# Zbtb11 (Zinc finger and BTB domain-containing protein 11) in Rattus norvegicus

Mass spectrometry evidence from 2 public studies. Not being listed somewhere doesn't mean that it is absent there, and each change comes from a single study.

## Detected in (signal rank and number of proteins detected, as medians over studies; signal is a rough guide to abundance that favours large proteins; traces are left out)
• INS-1E cells  #6900 of 10000 (1 study)

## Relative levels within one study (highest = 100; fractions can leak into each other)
• fractions of INS-1E cells: nucleus 100, whole 18, cytoplasm 12, membranes 11

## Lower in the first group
• membrane-enriched fraction of rat L6 myoblast cell line differentiated into myotubes | 3 days of differentiation vs undifferentiated myoblasts | 1.5x (n=3)
• membrane-enriched fraction of rat L6 myoblast cell line differentiated into myotubes | 7-day myotubes vs undifferentiated myoblasts | 1.6x (n=3)

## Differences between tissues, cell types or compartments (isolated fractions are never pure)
• Rattus norvegicus INS-1E cells | nucleus vs total lysate | 5.4x higher (n=3)